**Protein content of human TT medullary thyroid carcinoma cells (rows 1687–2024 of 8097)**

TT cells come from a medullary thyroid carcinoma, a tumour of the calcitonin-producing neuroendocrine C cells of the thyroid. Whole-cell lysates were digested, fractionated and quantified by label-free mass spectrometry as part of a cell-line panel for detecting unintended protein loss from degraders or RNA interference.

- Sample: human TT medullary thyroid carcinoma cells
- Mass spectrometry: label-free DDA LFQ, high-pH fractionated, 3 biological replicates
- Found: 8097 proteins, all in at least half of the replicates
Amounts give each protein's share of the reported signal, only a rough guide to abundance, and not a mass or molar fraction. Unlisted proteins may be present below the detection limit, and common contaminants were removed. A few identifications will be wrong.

1687. NHLRC2; 110 ppm
1688. GBE1; 110 ppm
1689. PSME3; 110 ppm
1690. LRATD2; 110 ppm
1691. ACOX3; 110 ppm
1692. GPAA1; 110 ppm
1693. F11R; 110 ppm
1694. FNDC3A; 110 ppm
1695. ITGAV; 110 ppm
1696. ARFGAP1; 110 ppm
1697. NSUN2; 110 ppm
1698. ITPA; 110 ppm
1699. SEC61A1; 110 ppm
1700. PSMB7; 110 ppm
1701. PDHX; 110 ppm
1702. ALG1; 110 ppm
1703. PFAS; 110 ppm
1704. CDC73; 110 ppm
1705. FAF1; 110 ppm
1706. COPS5; 110 ppm
1707. NEFL; 110 ppm
1708. RBL1; 110 ppm
1709. UQCRQ; 110 ppm
1710. RPL7L1; 110 ppm
1711. HMGN5; 100 ppm
1712. ATP6V1G1; 100 ppm
1713. NCOR1; 100 ppm
1714. RAP1GDS1; 100 ppm
1715. GUK1; 100 ppm
1716. ACAA1; 100 ppm
1717. AP3B1; 100 ppm
1718. EXOC5; 100 ppm
1719. ARPC1A; 100 ppm
1720. DAZAP1; 100 ppm
1721. PMPCB; 100 ppm
1722. CRKL; 100 ppm
1723. GNA13; 100 ppm
1724. SUCLG1; 100 ppm
1725. RALB; 100 ppm
1726. OCIAD2; 100 ppm
1727. ACSL4; 100 ppm
1728. SV2A; 100 ppm
1729. VASP; 100 ppm
1730. NDUFS6; 100 ppm
1731. SMS; 100 ppm
1732. EMC1; 100 ppm
1733. CORO7; 100 ppm
1734. ZW10; 100 ppm
1735. PGRMC2; 100 ppm
1736. CHORDC1; 100 ppm
1737. HSPBP1; 100 ppm
1738. SORBS2; 100 ppm
1739. PRUNE1; 100 ppm
1740. RHOT2; 100 ppm
1741. NT5DC3; 100 ppm
1742. WDR11; 100 ppm
1743. DOP1B; 100 ppm
1744. GGT7; 100 ppm
1745. PPT1; 100 ppm
1746. EXOC3; 100 ppm
1747. TBL3; 100 ppm
1748. RNF2; 100 ppm
1749. TENM2; 100 ppm
1750. CYP51A1; 100 ppm
1751. SNX3; 100 ppm
1752. MRPS30; 100 ppm
1753. PIP4K2C; 100 ppm
1754. MRPL21; 100 ppm
1755. CTSB; 100 ppm
1756. PSMB2; 100 ppm
1757. COG2; 100 ppm
1758. PRPSAP2; 100 ppm
1759. POLA1; 100 ppm
1760. FLAD1; 100 ppm
1761. TOR1AIP2; 100 ppm
1762. VAC14; 100 ppm
1763. HDGFL2; 100 ppm
1764. GSR; 100 ppm
1765. SYT1; 100 ppm
1766. PRAF2; 100 ppm
1767. CARS1; 100 ppm
1768. PITPNB; 100 ppm
1769. TXLNA; 100 ppm
1770. PLAA; 100 ppm
1771. CENPF; 100 ppm
1772. ZMYM4; 100 ppm
1773. CDK5; 100 ppm
1774. ASRGL1; 100 ppm
1775. TMEM65; 100 ppm
1776. PRKACA; 100 ppm
1777. KIF21A; 100 ppm
1778. CASK; 100 ppm
1779. NOVA1; 100 ppm
1780. RBM17; 100 ppm
1781. ARG2; 100 ppm
1782. RFC3; 100 ppm
1783. VIRMA; 100 ppm
1784. DAD1; 100 ppm
1785. LPP; 100 ppm
1786. VIM; 100 ppm
1787. PPP1R8; 100 ppm
1788. METTL3; 100 ppm
1789. ARF6; 100 ppm
1790. MAGEC1; 100 ppm
1791. ABCB7; 100 ppm
1792. TUBGCP2; 100 ppm
1793. SDHB; 100 ppm
1794. RNMT; 100 ppm
1795. MRPS35; 100 ppm
1796. ECI2; 100 ppm
1797. ELAC2; 100 ppm
1798. ITGB6; 100 ppm
1799. DNAJB1; 100 ppm
1800. NKX2-1/NKX2-4; 100 ppm
1801. HIBADH; 100 ppm
1802. MRPS22; 100 ppm
1803. PYM1; 99 ppm
1804. ATXN10; 99 ppm
1805. SAR1A; 99 ppm
1806. IRGQ; 99 ppm
1807. FAM91A1; 99 ppm
1808. IRF2BPL; 99 ppm
1809. RBM12B; 99 ppm
1810. SLC25A22; 99 ppm
1811. PSMA3; 99 ppm
1812. UQCC2; 98 ppm
1813. OGDHL; 98 ppm
1814. NEFM; 98 ppm
1815. IK; 98 ppm
1816. NT5C2; 98 ppm
1817. PTK7; 98 ppm
1818. INTS1; 98 ppm
1819. SMARCD2; 98 ppm
1820. ECPAS; 98 ppm
1821. NIPSNAP1; 98 ppm
1822. ARPC1B; 98 ppm
1823. STAM; 98 ppm
1824. SLIT3; 97 ppm
1825. CBX8; 97 ppm
1826. TMEM109; 97 ppm
1827. STRN3; 97 ppm
1828. DDX27; 97 ppm
1829. NUCKS1; 97 ppm
1830. TMX3; 97 ppm
1831. MSI2; 97 ppm
1832. SRRM1; 97 ppm
1833. RBP1; 97 ppm
1834. MECP2; 97 ppm
1835. ASAH1; 97 ppm
1836. PNKP; 97 ppm
1837. CLIP1; 97 ppm
1838. WDR75; 96 ppm
1839. CHAMP1; 96 ppm
1840. TACC2; 96 ppm
1841. POFUT1; 96 ppm
1842. EXOC8; 96 ppm
1843. NLN; 96 ppm
1844. TSNAX; 96 ppm
1845. NPTN; 96 ppm
1846. HID1; 96 ppm
1847. BNIP1; 96 ppm
1848. UBXN6; 96 ppm
1849. KIDINS220; 96 ppm
1850. BZW1; 96 ppm
1851. EXOC6; 96 ppm
1852. PTK2; 96 ppm
1853. MRE11; 96 ppm
1854. ARPC5; 95 ppm
1855. NUP88; 95 ppm
1856. INPP1; 95 ppm
1857. RAB8A; 95 ppm
1858. SCYL1; 95 ppm
1859. UBA3; 95 ppm
1860. TIA1; 95 ppm
1861. DDAH2; 95 ppm
1862. PARP2; 94 ppm
1863. LDHB; 94 ppm
1864. CMBL; 94 ppm
1865. GTF2F2; 94 ppm
1866. COA3; 94 ppm
1867. PPP2R5D; 94 ppm
1868. LUC7L3; 94 ppm
1869. PML; 94 ppm
1870. ARPC3; 94 ppm
1871. MRPL44; 94 ppm
1872. ARF5; 94 ppm
1873. CDH1; 94 ppm
1874. STX5; 93 ppm
1875. GCLC; 93 ppm
1876. HAT1; 93 ppm
1877. BCS1L; 93 ppm
1878. COX7A2; 93 ppm
1879. NIPSNAP2; 93 ppm
1880. SLC27A3; 93 ppm
1881. MRPL38; 93 ppm
1882. RBM12; 93 ppm
1883. AKAP17A; 93 ppm
1884. FUCA1; 93 ppm
1885. CTNNBL1; 93 ppm
1886. MAP1LC3B/MAP1LC3B2; 93 ppm
1887. FKBP9; 93 ppm
1888. RBM27; 93 ppm
1889. EXOSC10; 93 ppm
1890. HSDL2; 92 ppm
1891. DNPEP; 92 ppm
1892. TRA2A; 92 ppm
1893. CISD1; 92 ppm
1894. RPRD1A; 92 ppm
1895. SORCS2; 92 ppm
1896. UBR5; 92 ppm
1897. NCAM2; 92 ppm
1898. CUL2; 92 ppm
1899. SFXN3; 92 ppm
1900. NAGLU; 92 ppm
1901. NHERF2; 92 ppm
1902. NAA25; 92 ppm
1903. PEX14; 92 ppm
1904. RPS24; 92 ppm
1905. NIT1; 92 ppm
1906. WDR3; 91 ppm
1907. NAPG; 91 ppm
1908. POGLUT1; 91 ppm
1909. DBNL; 91 ppm
1910. DCTN3; 91 ppm
1911. MRPL1; 91 ppm
1912. UROD; 91 ppm
1913. TXN; 91 ppm
1914. COX5A; 91 ppm
1915. TACO1; 91 ppm
1916. ANKHD1; 91 ppm
1917. DDX47; 90 ppm
1918. SAMHD1; 90 ppm
1919. EHD1; 90 ppm
1920. HTT; 90 ppm
1921. BSG; 90 ppm
1922. HGS; 90 ppm
1923. PIR; 90 ppm
1924. NBEA; 90 ppm
1925. GSTM3; 90 ppm
1926. DCPS; 90 ppm
1927. ROCK1; 90 ppm
1928. TMCO1; 90 ppm
1929. MAP4K4; 90 ppm
1930. SNAP25; 90 ppm
1931. ERGIC3; 90 ppm
1932. CDKN2AIP; 90 ppm
1933. TMEM165; 90 ppm
1934. MRPL13; 89 ppm
1935. TWF2; 89 ppm
1936. SCYL2; 89 ppm
1937. UBE2O; 89 ppm
1938. UCHL5; 89 ppm
1939. SAP18; 89 ppm
1940. B2M; 89 ppm
1941. SF1; 89 ppm
1942. PFDN4; 89 ppm
1943. FIP1L1; 89 ppm
1944. GNPDA1; 88 ppm
1945. MADD; 88 ppm
1946. P4HTM; 88 ppm
1947. QSOX2; 88 ppm
1948. CDC42BPB; 88 ppm
1949. CRNKL1; 88 ppm
1950. PCM1; 88 ppm
1951. NUP54; 88 ppm
1952. THOC1; 88 ppm
1953. MRPL40; 88 ppm
1954. RBM15; 88 ppm
1955. PRKAA1; 88 ppm
1956. XPOT; 88 ppm
1957. EWSR1; 88 ppm
1958. SARM1; 88 ppm
1959. EXOC1; 88 ppm
1960. CCDC86; 88 ppm
1961. DFFA; 87 ppm
1962. BRD4; 87 ppm
1963. ENSA; 87 ppm
1964. ATP5IF1; 87 ppm
1965. CSTF1; 87 ppm
1966. TIMM9; 87 ppm
1967. EIF3M; 87 ppm
1968. MRPS7; 87 ppm
1969. MFN2; 87 ppm
1970. TNPO3; 87 ppm
1971. BCAS2; 87 ppm
1972. DHX36; 87 ppm
1973. KIAA0319L; 87 ppm
1974. PON2; 87 ppm
1975. TOMM20; 87 ppm
1976. NUP160; 87 ppm
1977. MRPL19; 87 ppm
1978. B3GAT3; 87 ppm
1979. POLDIP2; 87 ppm
1980. PALM2AKAP2; 86 ppm
1981. PHC2; 86 ppm
1982. HMGA2; 86 ppm
1983. ARID1B; 86 ppm
1984. COG3; 86 ppm
1985. ZCCHC8; 86 ppm
1986. MAPK13; 86 ppm
1987. RAB3A; 86 ppm
1988. MINPP1; 86 ppm
1989. SCAF8; 86 ppm
1990. EPS8L2; 86 ppm
1991. CPVL; 86 ppm
1992. DYNC1LI1; 86 ppm
1993. PTPA; 86 ppm
1994. PITPNA; 85 ppm
1995. CLPP; 85 ppm
1996. CC2D1A; 85 ppm
1997. HDHD5; 85 ppm
1998. AP1M2; 85 ppm
1999. WASHC2C; 85 ppm
2000. STMN2; 85 ppm
2001. MAOA; 85 ppm
2002. TM7SF2; 85 ppm
2003. PHPT1; 85 ppm
2004. MRPL4; 85 ppm
2005. HBS1L; 85 ppm
2006. DNPH1; 85 ppm
2007. M6PR; 85 ppm
2008. SCAMP1; 85 ppm
2009. XAB2; 85 ppm
2010. HSP90AB4P; 85 ppm
2011. RAB25; 85 ppm
2012. MFF; 85 ppm
2013. SEC23IP; 85 ppm
2014. EPB41; 85 ppm
2015. MAP1S; 84 ppm
2016. EPCAM; 84 ppm
2017. KIF11; 84 ppm
2018. MRPL28; 84 ppm
2019. ALG5; 84 ppm
2020. MRPL16; 84 ppm
2021. GTPBP10; 84 ppm
2022. THNSL1; 84 ppm
2023. RFC4; 84 ppm
2024. NANS; 84 ppm